== Glycogen synthase (glgA) in Clostridioides difficile ==

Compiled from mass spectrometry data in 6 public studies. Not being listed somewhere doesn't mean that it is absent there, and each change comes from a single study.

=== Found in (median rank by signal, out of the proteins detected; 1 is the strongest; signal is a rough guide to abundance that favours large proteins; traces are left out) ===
spores  no. 200 of 1100 (1 study)
cultured cells (Clostridioides difficile with Agathobacter rectalis)  no. 380 of 1700 (1 study)
cultured cells  no. 480 of 1600 (3 studies, 380 to 1000)

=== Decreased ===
co-culture with Bifidobacterium longum (separated by transwell membrane, 10 h) vs monoculture, in Clostridioides difficile ATCC 9689 cells grown in RCM medium in a transwell bottom chamber: 1.9× (n=4)
spores vs vegetative cells, in spores of Clostridioides difficile 630 vs vegetative cells of Clostridioides difficile 630 grown in culture: 1.8× (n=3)